Cornifin-B (SPRR1B), Homo sapiens

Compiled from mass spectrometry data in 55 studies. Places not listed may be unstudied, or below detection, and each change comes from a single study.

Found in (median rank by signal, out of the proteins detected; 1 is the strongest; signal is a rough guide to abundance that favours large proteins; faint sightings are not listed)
- skin organoid epidermis	no. 21 of 7100 (1 study)
- head and neck squamous cell carcinoma tumor	no. 34 of 9200 (1 study)
- tumor interstitial fluid	no. 52 of 2200 (1 study)
- tonsil	no. 150 of 5000 (1 study)
- epidermis	no. 78 of 1000 (3 studies, 69 to 200)
- oral squamous cell carcinoma tissue	no. 210 of 1700 (1 study)
- saliva	no. 150 of 800 (8 studies, middle half 72 to 200)
- gingival crevicular fluid	no. 160 of 880 (1 study)
- anus	no. 280 of 2600 (1 study)
- gingiva	no. 220 of 1400 (1 study)
- ocular surface	no. 240 of 1600 (1 study)
- oral squamous cell carcinoma	no. 430 of 4600 (1 study)
- sputum	no. 290 of 1400 (4 studies, 150 to 870)
- stratum corneum	no. 510 of 3500 (1 study)
- skin epidermis	no. 140 of 240 (1 study)
- saliva (microbial community with Homo sapiens)	no. 430 of 1200 (2 studies, 200 to 650)
- cervix	no. 260 of 460 (1 study)
- epidermal keratinocytes	no. 560 of 2100 (2 studies, 38 to 1100)
- esophagus	no. 970 of 5800 (3 studies, 300 to 1500)
- dental plaque (microbial community with Homo sapiens)	no. 690 of 2500 (1 study)
- skin	no. 770 of 2900 (9 studies, middle half 600 to 1900)
- melanoma	no. 1700 of 6100 (2 studies, 680 to 2800)
- keratinocytes	no. 1600 of 3800 (2 studies, 440 to 2800)
- HaCaT cells	no. 3000 of 7100 (4 studies, 97 to 3700)
- organotypic epidermis	no. 2900 of 6700 (1 study)
- N/TERT-1 keratinocytes	no. 3500 of 6900 (1 study)
- HaCaT cells (Homo sapiens with Human alphaherpesvirus 1)	no. 3600 of 5800 (1 study)

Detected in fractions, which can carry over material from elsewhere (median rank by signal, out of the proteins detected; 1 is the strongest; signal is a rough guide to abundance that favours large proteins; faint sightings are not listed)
- skin, amyloid fibril extract	no. 130 of 1900 (1 study)

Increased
- conditioned medium from UVA-irradiated NHEK vs from non-irradiated NHEK, in human HaCaT keratinocyte cell line: 1.9-fold (n=7)
- passage 0 vs day 17 of differentiation, in human induced pluripotent stem cells differentiated into keratinocytes in culture: quantified only in Passage 0 (n=5)
- 7 days after wounding vs 1 day after wounding, in full-thickness skin biopsies from leg wounds of healthy older adults: 2.8-fold (n=14)

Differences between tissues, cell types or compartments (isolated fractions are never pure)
- cultured fibroblasts vs cultured keratinocytes, in Homo sapiens: quantified only in keratinocytes (n=5)